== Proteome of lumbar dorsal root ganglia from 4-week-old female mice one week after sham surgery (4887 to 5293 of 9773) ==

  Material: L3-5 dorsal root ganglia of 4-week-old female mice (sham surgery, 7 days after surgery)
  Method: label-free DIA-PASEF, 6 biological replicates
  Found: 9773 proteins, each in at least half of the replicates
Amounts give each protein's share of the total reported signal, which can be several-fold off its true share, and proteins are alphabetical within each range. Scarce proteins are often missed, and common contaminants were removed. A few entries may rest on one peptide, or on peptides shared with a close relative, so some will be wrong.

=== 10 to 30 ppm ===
symbol,accession,protein_name
Abca1,P41233,Phospholipid-transporting ATPase ABCA1
Abca5,Q8K448,Cholesterol transporter ABCA5
Abcc4,E9Q236,ATP-binding cassette sub-family C member 4
Abhd2,Q9QXM0,Monoacylglycerol lipase ABHD2
Ablim2,Q8BL65,Actin-binding LIM protein 2
Acy3,Q91XE4,N-acyl-aromatic-L-amino acid amidohydrolase (carboxylate-forming)
Adamtsl4,Q80T21,ADAMTS-like protein 4
Adgrg1,Q8K209,Adhesion G-protein coupled receptor G1
Ago3,Q8CJF9,Protein argonaute-3
Alg1,Q921Q3,Chitobiosyldiphosphodolichol beta-mannosyltransferase
Ambp,Q07456,Protein AMBP
Anapc1,P53995,Anaphase-promoting complex subunit 1
Ang,P21570,Angiogenin
Angel1,Q8VCU0,Protein angel homolog 1
Ankrd13d,Q6PD24,Ankyrin repeat domain-containing protein 13D
Ankrd40,Q5SUE8,Ankyrin repeat domain-containing protein 40
Ap4b1,Q9WV76,AP-4 complex subunit beta-1
Aqr,Q8CFQ3,RNA helicase aquarius
Arap2,Q8BZ05,"Arf-GAP with Rho-GAP domain, ANK repeat and PH domain-containing protein 2"
Arhgap12,Q8C0D4,Rho GTPase-activating protein 12
Arhgap21,Q6DFV3,Rho GTPase-activating protein 21
Arhgap25,Q8BYW1,Rho GTPase-activating protein 25
Arhgap5,P97393,Rho GTPase-activating protein 5
Arid1b,E9Q4N7,AT-rich interactive domain-containing protein 1B
Arl2bp,Q9D385,ADP-ribosylation factor-like protein 2-binding protein
Arl5a,Q80ZU0,ADP-ribosylation factor-like protein 5A
Armcx2,Q6A058,Armadillo repeat-containing X-linked protein 2
Ash2l,Q91X20,Set1/Ash2 histone methyltransferase complex subunit ASH2
Atf1/Creb1,P81269,Cyclic AMP-dependent transcription factor ATF-1
Atg101,Q9D8Z6,Autophagy-related protein 101
Atg16l1,Q8C0J2,Autophagy-related protein 16-1
Atg2b,Q80XK6,Autophagy-related protein 2 homolog B
Atg5,Q99J83,Autophagy protein 5
Atg9a,Q68FE2,Autophagy-related protein 9A
Atp13a3,Q5XF89,Polyamine-transporting ATPase 13A3
Atp6v1f,Q9D1K2,V-type proton ATPase subunit F
Atpaf1,Q811I0,ATP synthase mitochondrial F1 complex assembly factor 1
Atxn7l3b,Q3UD01,Ataxin-7-like protein 3B
Bag2,Q91YN9,BAG family molecular chaperone regulator 2
Bckdhb,Q6P3A8,"2-oxoisovalerate dehydrogenase subunit beta, mitochondrial"
Bcl2l1,Q64373,Bcl-2-like protein 1
Bltp3b,A2RSJ4,Bridge-like lipid transfer protein family member 3B
Bnip3,O55003,BCL2/adenovirus E1B 19 kDa protein-interacting protein 3
Bnip3l,Q9Z2F7,BCL2/adenovirus E1B 19 kDa protein-interacting protein 3-like
Bsdc1,Q80Y55,BSD domain-containing protein 1
C1qtnf3,Q9ES30,Complement C1q tumor necrosis factor-related protein 3
Ca4,Q64444,Carbonic anhydrase 4
Cadm2,Q8BLQ9,Cell adhesion molecule 2
Calhm5,Q8R100,Calcium homeostasis modulator protein 5
Camk1d,Q8BW96,Calcium/calmodulin-dependent protein kinase type 1D
Camsap3,Q80VC9,Calmodulin-regulated spectrin-associated protein 3
Cap2,Q9CYT6,Adenylyl cyclase-associated protein 2
Casp6,O08738,Caspase-6
Ccdc90b,Q8C3X2,"Coiled-coil domain-containing protein 90B, mitochondrial"
Ccm2,Q8K2Y9,Cerebral cavernous malformations protein 2 homolog
Ccs,Q9WU84,Copper chaperone for superoxide dismutase
Cd38,P56528,ADP-ribosyl cyclase/cyclic ADP-ribose hydrolase 1
Cdh5,P55284,Cadherin-5
Cdk1/Cdk12/Cdk13/…,P11440,Cyclin-dependent kinase 1
Cemip2,Q5FWI3,Cell surface hyaluronidase
Cep128,Q8BI22,Centrosomal protein of 128 kDa
Cerk,Q8K4Q7,Ceramide kinase
Cetn1/Cetn2,P41209,Centrin-1
Cfap418,Q3UJP5,Cilia- and flagella-associated protein 418
Chat,Q03059,Choline O-acetyltransferase
Chmp1b2,Q9CQD4,Charged multivesicular body protein 1B2
Chmp7,Q8R1T1,Charged multivesicular body protein 7
Chn1,Q91V57,N-chimaerin
Chp2,Q9D869,Calcineurin B homologous protein 2
Chst14,Q80V53,Carbohydrate sulfotransferase 14
Chsy1,Q6ZQ11,Chondroitin sulfate synthase 1
Clcc1,Q99LI2,Chloride channel CLIC-like protein 1
Clcn7,O70496,H(+)/Cl(-) exchange transporter 7
Clec10a,P49300,C-type lectin domain family 10 member A
Clip3,B9EHT4,CAP-Gly domain-containing linker protein 3
Cnksr2,Q80YA9,Connector enhancer of kinase suppressor of ras 2
Cnot10,Q8BH15,CCR4-NOT transcription complex subunit 10
Cnot9,Q9JKY0,CCR4-NOT transcription complex subunit 9
Col26a1,Q91VF6,Collagen alpha-1(XXVI) chain
Commd5,Q8R395,COMM domain-containing protein 5
Commd9,Q8K2Q0,COMM domain-containing protein 9
Coq6,Q8R1S0,"Ubiquinone biosynthesis monooxygenase COQ6, mitochondrial"
Cox7a1,P56392,"Cytochrome c oxidase subunit 7A1, mitochondrial"
Cpne4,Q8BLR2,Copine-4
Cpsf2,O35218,Cleavage and polyadenylation specificity factor subunit 2
Crabp2,P22935,Cellular retinoic acid-binding protein 2
Creb1,Q01147,Cyclic AMP-responsive element-binding protein 1
Crtap,Q9CYD3,Cartilage-associated protein
Crtc3,Q91X84,CREB-regulated transcription coactivator 3
Custos,Q3UY34,Protein CUSTOS
Cutc,Q9D8X1,Copper homeostasis protein cutC homolog
Cyb5d2,Q5SSH8,Neuferricin
Cyp2d10/Cyp2d11/Cyp2d26,P24456,Cytochrome P450 2D10
Cyp2s1,Q9DBX6,Cytochrome P450 2S1
Cyp4x1,Q6A152,Cytochrome P450 4X1
Cytip/Snx27,Q91VY6,Cytohesin-interacting protein
Dars2,Q8BIP0,"Aspartate--tRNA ligase, mitochondrial"
Dcaf6,Q9DC22,DDB1- and CUL4-associated factor 6
Ddx20,Q9JJY4,Probable ATP-dependent RNA helicase DDX20
Decr2,Q9WV68,"Peroxisomal 2,4-dienoyl-CoA reductase [(3E)-enoyl-CoA-producing]"
Derl2,Q8BNI4,Derlin-2
Dgat1,Q9Z2A7,Diacylglycerol O-acyltransferase 1
Diaph2,O70566,Protein diaphanous homolog 2
Dimt1,Q9D0D4,Dimethyladenosine transferase
Dlg3,P70175,Disks large homolog 3
Dmwd,Q08274,Dystrophia myotonica WD repeat-containing protein
Dmxl1,Q6PNC0,DmX-like protein 1
Dpcd,Q8BPA8,Protein DPCD
Dse,Q8BLI4,Dermatan-sulfate epimerase
Dusp22,Q99N11,Dual specificity protein phosphatase 22
Dyrk1a/Dyrk1b,Q61214,Dual specificity tyrosine-phosphorylation-regulated kinase 1A
Ebpl,Q9D0P0,Emopamil-binding protein-like
Efr3b,Q6ZQ18,Protein EFR3 homolog B
Eif4e2,Q8BMB3,Eukaryotic translation initiation factor 4E type 2
Eln,P54320,Elastin
Elovl7,Q9D2Y9,Very long chain fatty acid elongase 7
Endog,O08600,"Endonuclease G, mitochondrial"
Enoph1,Q8BGB7,Enolase-phosphatase E1
Entpd3,Q8BFW6,Ectonucleoside triphosphate diphosphohydrolase 3
Eny2,Q9JIX0,Transcription and mRNA export factor ENY2
Epb42,P49222,Protein 4.2
Ephb4,P54761,Ephrin type-B receptor 4
Ero1b,Q8R2E9,ERO1-like protein beta
Evl,P70429,Ena/VASP-like protein
Extl3,Q9WVL6,Exostosin-like 3
Fads6,Q80UG1,Fatty acid desaturase 6
Fam120b,Q6RI63,Constitutive coactivator of peroxisome proliferator-activated receptor gamma
Farp2,Q91VS8,"FERM, ARHGEF and pleckstrin domain-containing protein 2"
Fbll1,Q80WS3,RNA 2'-O-methyltransferase FBLL1
Fbxl20,Q9CZV8,F-box/LRR-repeat protein 20
Fbxl8,Q8CIG9,F-box/LRR-repeat protein 8
Fcsk,Q7TMC8,L-fucose kinase
Fdx2,Q9CPW2,"Ferredoxin-2, mitochondrial"
Fez1,Q8K0X8,Fasciculation and elongation protein zeta-1
Fgfr1op2,Q9CRA9,FGFR1 oncogene partner 2 homolog
Fgr/Fyn,P14234,Tyrosine-protein kinase Fgr
Fhip2b,Q80YR2,FHF complex subunit HOOK-interacting protein 2B
Fip1l1,Q9D824,Pre-mRNA 3'-end-processing factor FIP1
Fkbp7,O54998,Peptidyl-prolyl cis-trans isomerase FKBP7
Fndc3a,Q8BX90,Fibronectin type-III domain-containing protein 3A
Fndc3b,Q6NWW9,Fibronectin type III domain-containing protein 3B
Fpgs,P48760,"Folylpolyglutamate synthase, mitochondrial"
Frg1,P97376,Protein FRG1
Galns,Q571E4,N-acetylgalactosamine-6-sulfatase
Gas2l1,Q8JZP9,GAS2-like protein 1
Gatad2b,Q8VHR5,Transcriptional repressor p66-beta
Gfra2,O08842,GDNF family receptor alpha-2
Gga3,Q8BMI3,ADP-ribosylation factor-binding protein GGA3
Ggact,Q923B0,Gamma-glutamylaminecyclotransferase
Ggps1,Q9WTN0,Geranylgeranyl pyrophosphate synthase
Gla,P51569,Alpha-galactosidase A
Glmn,Q8BZM1,Glomulin
Gnpnat1,Q9JK38,Glucosamine 6-phosphate N-acetyltransferase
Gpr37l1,Q99JG2,G-protein coupled receptor 37-like 1
Gprasp2,Q8BUY8,G-protein coupled receptor-associated sorting protein 2
Gprc5b,Q923Z0,G-protein coupled receptor family C group 5 member B
Grid1,Q61627,"Glutamate receptor ionotropic, delta-1"
Grid2,Q61625,"Glutamate receptor ionotropic, delta-2"
Grin2c,Q01098,"Glutamate receptor ionotropic, NMDA 2C"
Gspt2,Q149F3,Eukaryotic peptide chain release factor GTP-binding subunit ERF3B
Gtf2f2,Q8R0A0,General transcription factor IIF subunit 2
Guf1,Q8C3X4,"Translation factor Guf1, mitochondrial"
H2-Q10,P01898,"H-2 class I histocompatibility antigen, Q10 alpha chain"
Hax1,O35387,HCLS1-associated protein X-1
Hdac4,Q6NZM9,Histone deacetylase 4
Heatr3,Q8BQM4,HEAT repeat-containing protein 3
Hebp1,Q9R257,Heme-binding protein 1
Hltf,Q6PCN7,Helicase-like transcription factor
Hmbs,P22907,Porphobilinogen deaminase
Hmox1,P14901,Heme oxygenase 1
Hscb,Q8K3A0,Iron-sulfur cluster co-chaperone protein HscB
Hycc1,Q6P9N1,Hyccin
Ids,Q08890,Iduronate 2-sulfatase
Igfbp5,Q07079,Insulin-like growth factor-binding protein 5
Il16,O54824,Pro-interleukin-16
Inpp5b,Q8K337,"Type II inositol 1,4,5-trisphosphate 5-phosphatase"
Inpp5e,Q9JII1,Phosphatidylinositol polyphosphate 5-phosphatase type IV
IntS13,Q8QZV7,Integrator complex subunit 13
Ints6,Q6PCM2,Integrator complex subunit 6
Ip6k1,Q6PD10,Inositol hexakisphosphate kinase 1
Ireb2,Q811J3,Iron-responsive element-binding protein 2
Irf2bpl,Q8K3X4,Probable E3 ubiquitin-protein ligase IRF2BPL
Irgm1,Q60766,Immunity-related GTPase family M protein 1
Itgal,P24063,Integrin alpha-L
Itgb2,P11835,Integrin beta-2
Kcns1,O35173,Delayed-rectifier potassium channel regulatory subunit KCNS1
Kctd16,Q5DTY9,BTB/POZ domain-containing protein KCTD16
Kif16b,B1AVY7,Kinesin-like protein KIF16B
Kif17/Kif3a,Q99PW8,Kinesin-like protein KIF17
Lama1,P19137,Laminin subunit alpha-1
Large1,Q9Z1M7,Xylosyl- and glucuronyltransferase LARGE1
Ldaf1,Q922Z1,Lipid droplet assembly factor 1
Lgi2,Q8K4Z0,Leucine-rich repeat LGI family member 2
Lig3,P97386,DNA ligase 3
Llph,Q9D945,Protein LLP homolog
Lsm1,Q8VC85,U6 snRNA-associated Sm-like protein LSm1
Maco1,Q7TQE6,Macoilin
Mad2l1bp,Q9DCX1,MAD2L1-binding protein
Magee1,Q6PCZ4,Melanoma-associated antigen E1
Man2a1,P27046,Alpha-mannosidase 2
Map2k3/Map2k6,O09110,Dual specificity mitogen-activated protein kinase kinase 3
Map3k20,Q9ESL4,Mitogen-activated protein kinase kinase kinase 20
Mcf2l,Q64096,Guanine nucleotide exchange factor DBS
Mfsd1,Q9DC37,Lysosomal dipeptide transporter MFSD1
Mga,A2AWL7,MAX gene-associated protein
Mical3,Q8CJ19,[F-actin]-monooxygenase MICAL3
Micall2,Q3TN34,MICAL-like protein 2
Miga1,Q4QQM5,Mitoguardin 1
Mindy2,Q6PDI6,Ubiquitin carboxyl-terminal hydrolase MINDY-2
Mkrn2,Q9ERV1,E3 ubiquitin-protein ligase makorin-2
Mlycd,Q99J39,"Malonyl-CoA decarboxylase, mitochondrial"
Mmd2,Q8R189,Monocyte to macrophage differentiation factor 2
Morc3,F7BJB9,MORC family CW-type zinc finger protein 3
Mphosph10,Q810V0,U3 small nucleolar ribonucleoprotein protein MPP10
Mrpl28,Q9D1B9,Large ribosomal subunit protein bL28m
Mrpl3,Q99N95,Large ribosomal subunit protein uL3m
Mrpl34,Q99N91,Large ribosomal subunit protein bL34m
Mrpl38,Q8K2M0,Large ribosomal subunit protein mL38
Mrpl42,Q9CPV3,Large ribosomal subunit protein mL42
Mrpl54,Q9CPW3,Large ribosomal subunit protein mL54
Mrps14,Q9CR88,Small ribosomal subunit protein uS14m
Mrps18b,Q99N84,Small ribosomal subunit protein mS40
Mrps23,Q8VE22,Small ribosomal subunit protein mS23
Mrps24,Q9CQV5,Small ribosomal subunit protein uS3m
Msr1,P30204,Macrophage scavenger receptor types I and II
Mta3,Q924K8,Metastasis-associated protein MTA3
Mtm1,Q9Z2C5,Myotubularin
Mtres1,Q9CQF4,Mitochondrial transcription rescue factor 1
Mvb12a,Q78HU3,Multivesicular body subunit 12A
Mvb12b,Q6KAU4,Multivesicular body subunit 12B
Mxra7,Q9CZH7,Matrix-remodeling-associated protein 7
Myo7a,P97479,Unconventional myosin-VIIa
Naa30,Q8CES0,N-alpha-acetyltransferase 30
Ncbp2,Q9CQ49,Nuclear cap-binding protein subunit 2
Ndfip1,Q8R0W6,NEDD4 family-interacting protein 1
Ndufaf5,A2APY7,"Arginine-hydroxylase NDUFAF5, mitochondrial"
Ndufaf7,Q9CWG8,"Protein arginine methyltransferase NDUFAF7, mitochondrial"
Nenf,Q9CQ45,Neudesin
Nfatc1,O88942,"Nuclear factor of activated T-cells, cytoplasmic 1"
Nfib,P97863,Nuclear factor 1 B-type
Nfix,P70257,Nuclear factor 1 X-type
Nfya,P23708,Nuclear transcription factor Y subunit alpha
Nip7,Q9CXK8,60S ribosome subunit biogenesis protein NIP7 homolog
Nipbl,Q6KCD5,Nipped-B-like protein
Nlgn1/Nlgn2,Q99K10,Neuroligin-1
Nmt2,O70311,Glycylpeptide N-tetradecanoyltransferase 2
Nol4l,Q6DIB4,Nucleolar protein 4-like
Npr2,Q6VVW5,Atrial natriuretic peptide receptor 2
Nr2f1/Nr2f2,Q60632,COUP transcription factor 1
Ntrk1,Q3UFB7,High affinity nerve growth factor receptor
Ntrk3,Q6VNS1,NT-3 growth factor receptor
Nudt16/Nudt16l1,Q6P3D0,U8 snoRNA-decapping enzyme
Nxn,P97346,Nucleoredoxin
Olfm1,O88998,Noelin
Osbpl5/Osbpl8,Q9ER64,Oxysterol-binding protein-related protein 5
Otud7a/Otud7b,Q8R554,OTU domain-containing protein 7A
Otud7b,B2RUR8,OTU domain-containing protein 7B
Ovca2,Q9D7E3,Esterase OVCA2
Paat,Q9D2Q3,ATPase PAAT
Pank4,Q80YV4,4'-phosphopantetheine phosphatase
Pard3,Q99NH2,Partitioning defective 3 homolog
Pbdc1,Q9D0B6,Protein PBDC1
Pctp,P53808,Phosphatidylcholine transfer protein
Pdgfrb,P05622,Platelet-derived growth factor receptor beta
Pelp1,Q9DBD5,"Proline-, glutamic acid- and leucine-rich protein 1"
Pex16,Q91XC9,Peroxisomal membrane protein PEX16
Pfkfb1/Pfkfb2/Pfkfb4,P70266,"6-phosphofructo-2-kinase/fructose-2,6-bisphosphatase 1"
Pgghg,Q8BP56,Protein-glucosylgalactosylhydroxylysine glucosidase
Pggt1b,Q8BUY9,Geranylgeranyl transferase type-1 subunit beta
Phf14,Q9D4H9,PHD finger protein 14
Phkb,Q7TSH2,Phosphorylase b kinase regulatory subunit beta
Piezo2,Q8CD54,Piezo-type mechanosensitive ion channel component 2
Plpp1,Q61469,Phospholipid phosphatase 1
Plpp6,Q9D4F2,Polyisoprenoid diphosphate/phosphate phosphohydrolase PLPP6
Plxnd1,Q3UH93,Plexin-D1
Porcn,Q9JJJ7,Protein-serine O-palmitoleoyltransferase porcupine
Ppat,Q8CIH9,Amidophosphoribosyltransferase
Ppcs,Q8VDG5,Phosphopantothenate--cysteine ligase
Prkab1,Q9R078,5'-AMP-activated protein kinase subunit beta-1
Prmt9,Q3U3W5,Protein arginine N-methyltransferase 9
Prps2,Q9CS42,Ribose-phosphate pyrophosphokinase 2
Prrt2,E9PUL5,Proline-rich transmembrane protein 2
Prss56,F2YMG0,Serine protease 56
Ptk7,Q8BKG3,Inactive tyrosine-protein kinase 7
Ptpn12,P35831,Tyrosine-protein phosphatase non-receptor type 12
Ptprc,P06800,Receptor-type tyrosine-protein phosphatase C
Ptprf,A2A8L5,Receptor-type tyrosine-protein phosphatase F
Pxdn,Q3UQ28,Peroxidasin homolog
Pyroxd1,Q3TMV7,Pyridine nucleotide-disulfide oxidoreductase domain-containing protein 1
Qsox1,Q8BND5,Sulfhydryl oxidase 1
Rab33a,P97950,Ras-related protein Rab-33A
Rab9b,Q8BHH2,Ras-related protein Rab-9B
Rabep2,Q91WG2,Rab GTPase-binding effector protein 2
Rac2,Q05144,Ras-related C3 botulinum toxin substrate 2
Rac3,P60764,Ras-related C3 botulinum toxin substrate 3
Ralbp1,Q62172,RalA-binding protein 1
Rasa2,P58069,Ras GTPase-activating protein 2
Rbm15,Q0VBL3,RNA-binding protein 15
Rbm22,Q8BHS3,Pre-mRNA-splicing factor RBM22
Rbp4,Q00724,Retinol-binding protein 4
Retreg2,Q6NS82,Reticulophagy regulator 2
Retreg3,Q9CQV4,Reticulophagy regulator 3
Rftn2,Q8CHX7,Raftlin-2
Rhbdd2,Q8VEK2,Rhomboid domain-containing protein 2
Riok3,Q9DBU3,Serine/threonine-protein kinase RIO3
Rit2,P70425,GTP-binding protein Rit2
Rmc1,Q8VC42,Regulator of MON1-CCZ1 complex
Rnf126,Q91YL2,E3 ubiquitin-protein ligase RNF126
Rnf157,Q3TEL6,E3 ubiquitin ligase Rnf157
Romo1,P60603,Reactive oxygen species modulator 1
Rprd2,Q6NXI6,Regulation of nuclear pre-mRNA domain-containing protein 2
Rps6ka4,Q9Z2B9,Ribosomal protein S6 kinase alpha-4
Rpusd1,Q8VCZ8,RNA pseudouridylate synthase domain-containing protein 1
Samd9l,Q69Z37,Sterile alpha motif domain-containing protein 9-like
Scin,Q60604,Scinderin
Scn9a,Q62205,Sodium channel protein type 9 subunit alpha
Selenow,P63300,Selenoprotein W
Sema7a,Q9QUR8,Semaphorin-7A
Serpine2,Q07235,Glia-derived nexin
Sesn3,Q9CYP7,Sestrin-3
Sfr1,Q8BP27,Swi5-dependent recombination DNA repair protein 1 homolog
Sgsm1,Q8BPQ7,Small G protein signaling modulator 1
Shc1,P98083,SHC-transforming protein 1
Skp2,Q9Z0Z3,S-phase kinase-associated protein 2
Slc12a7,Q9WVL3,Solute carrier family 12 member 7
Slc20a2,Q80UP8,Sodium-dependent phosphate transporter 2
Slc23a2,Q9EPR4,Solute carrier family 23 member 2
Slc25a14,Q9Z2B2,Brain mitochondrial carrier protein 1
Slc27a3,O88561,Long-chain fatty acid transport protein 3
Slc35a1,Q61420,CMP-sialic acid transporter
Slc38a2,Q8CFE6,Sodium-coupled neutral amino acid symporter 2
Slc41a3,Q921R8,Solute carrier family 41 member 3
Slc43a3,A2AVZ9,Equilibrative nucleobase transporter 1
Slc44a3,Q921V7,Choline transporter-like protein 3
Slc7a1,Q09143,High affinity cationic amino acid transporter 1
Smpd1,Q04519,Sphingomyelin phosphodiesterase
Smpdl3a,P70158,Cyclic GMP-AMP phosphodiesterase SMPDL3A
Smyd5,Q3TYX3,Protein-lysine N-trimethyltransferase SMYD5
Snupn,Q80W37,Snurportin-1
Spata13,Q5DU57,Spermatogenesis-associated protein 13
Specc1,Q5SXY1,Cytospin-B
Spns1,Q8R0G7,Protein spinster homolog 1
Srebf2,Q3U1N2,Sterol regulatory element-binding protein 2
Stat5b,P42232,Signal transducer and activator of transcription 5B
Stra6,O70491,Receptor for retinol uptake STRA6
Stx16,Q8BVI5,Syntaxin-16
Stxbp2,Q64324,Syntaxin-binding protein 2
Sv2c,Q69ZS6,Synaptic vesicle glycoprotein 2C
Sybu,Q8BHS8,Syntabulin
Sympk,Q80X82,Symplekin
Syngap1,F6SEU4,Ras/Rap GTPase-activating protein SynGAP
Taf6l,Q8R2K4,TAF6-like RNA polymerase II p300/CBP-associated factor-associated factor 65 kDa subunit 6L
Tanc1,Q0VGY8,Protein TANC1
Tap2,P36371,Antigen peptide transporter 2
Tbc1d10b,Q8BHL3,TBC1 domain family member 10B
Tbck,Q8BM85,TBC domain-containing protein kinase-like protein
Tbpl1,P62340,TATA box-binding protein-like 1
Tfb1m,Q8JZM0,"Dimethyladenosine transferase 1, mitochondrial"
Tgs1,Q923W1,Trimethylguanosine synthase
Tle5,P63002,TLE family member 5
Tmcc3,Q8R310,Transmembrane and coiled-coil domain protein 3
Tmem135,Q9CYV5,Transmembrane protein 135
Tmem143,Q8VD26,Transmembrane protein 143
Tmem161a,Q8VCA6,Transmembrane protein 161A
Tmem259,Q8CIV2,Membralin
Tmem41a,Q9D8U2,Transmembrane protein 41A
Tmtc1,Q3UV71,Protein O-mannosyl-transferase TMTC1
Tor1a,Q9ER39,Torsin-1A
Tpk1,Q9R0M5,Thiamine pyrophosphokinase 1
Tpmt,O55060,Thiopurine S-methyltransferase
Tram1,Q91V04,Translocating chain-associated membrane protein 1
Trappc13,Q3TIR1,Trafficking protein particle complex subunit 13
Trappc5,Q9CQA1,Trafficking protein particle complex subunit 5
Trappc6a,Q78XR0,Trafficking protein particle complex subunit 6A
Tsc2,Q61037,Tuberin
Tuba8,Q9JJZ2,Tubulin alpha-8 chain
Tubgcp2,Q921G8,Gamma-tubulin complex component 2
Uba52,P62984,Ubiquitin-ribosomal protein eL40 fusion protein
Ubac1,Q8VDI7,Ubiquitin-associated domain-containing protein 1
Ube2a,Q9Z255,Ubiquitin-conjugating enzyme E2 A
Unc119b,Q8C4B4,Protein unc-119 homolog B
Usp34,Q6ZQ93,Ubiquitin carboxyl-terminal hydrolase 34
Utp18,Q5SSI6,U3 small nucleolar RNA-associated protein 18 homolog
Vezt,Q3ZK22,Vezatin
Vps8,Q0P5W1,Vacuolar protein sorting-associated protein 8 homolog
Vps9d1,Q8C190,VPS9 domain-containing protein 1
Vrk1,Q80X41,Serine/threonine-protein kinase VRK1
Wasf3,Q8VHI6,Actin-binding protein WASF3
Wdr18,Q4VBE8,WD repeat-containing protein 18
Wdr41,Q3UDP0,WD repeat-containing protein 41
Wdr43,Q6ZQL4,WD repeat-containing protein 43
Wdr54,Q9R0D8,WD repeat-containing protein 54
Wdr59,Q8C0M0,GATOR2 complex protein WDR59
Wdr81,Q5ND34,WD repeat-containing protein 81
Wdtc1,Q80ZK9,WD and tetratricopeptide repeats protein 1
Wtap,Q9ER69,Pre-mRNA-splicing regulator WTAP
Wwp1,Q8BZZ3,NEDD4-like E3 ubiquitin-protein ligase WWP1
Xrcc6,P23475,X-ray repair cross-complementing protein 6
Yap1,P46938,Transcriptional coactivator YAP1
Yif1b,Q9CX30,Protein YIF1B
Yipf5,Q9EQQ2,Protein YIPF5
Zbtb8os,Q505B7,Protein archease
Zdhhc21,Q9D270,Palmitoyltransferase ZDHHC21
Zer1,Q80ZJ6,Protein zer-1 homolog
Zfyve26,Q5DU37,Zinc finger FYVE domain-containing protein 26
Zfyve27,Q3TXX3,Protrudin
Znf428,Q8C1M2,Zinc finger protein 428